# At3g58760, Integrin-linked protein kinase family, Arabidopsis thaliana

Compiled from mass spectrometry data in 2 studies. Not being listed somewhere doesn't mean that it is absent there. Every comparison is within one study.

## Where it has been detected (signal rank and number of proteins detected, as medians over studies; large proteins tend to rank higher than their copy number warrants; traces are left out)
* whole plant — no. 6800 of 10000 (1 study)

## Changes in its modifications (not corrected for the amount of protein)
* Y456 phosphorylation (AT3G58760): phosphate vs phosphate-starved — Arabidopsis thaliana suspension cell cultures — 21x lower (n=4)
* Y456 phosphorylation (AT3G58760): phosphite vs phosphate-starved — Arabidopsis thaliana suspension cell cultures — 3.1x lower (n=3)
* Y456 phosphorylation (AT3G58760): phosphate vs phosphite — Arabidopsis thaliana suspension cell cultures — 6.6x lower (n=3)